Pseudomonas aeruginosa PA2695, DUF1615 domain-containing protein

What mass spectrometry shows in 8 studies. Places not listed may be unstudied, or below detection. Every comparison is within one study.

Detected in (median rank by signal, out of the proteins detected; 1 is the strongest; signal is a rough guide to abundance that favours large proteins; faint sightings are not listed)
cultured cells (Pseudomonas aeruginosa with Pseudomonas phage WCHPA-P1) [#1600 of 3400 (1 study)]
cultured cells [#2000 of 3800 (4 studies, 1900 to 2700)]

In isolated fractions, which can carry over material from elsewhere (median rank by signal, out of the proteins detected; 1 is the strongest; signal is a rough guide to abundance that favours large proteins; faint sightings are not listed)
cultured cells, membranes [#93 of 430 (1 study)]
cultured cells, extracellular vesicles [#310 of 1500 (2 studies, 140 to 490)]

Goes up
Pseudomonas aeruginosa clinical isolate LESB58 grown in cation-adjusted Mueller-Hinton broth | carbenicillin (4 h) vs untreated 4 h control | 2.8× (n=4)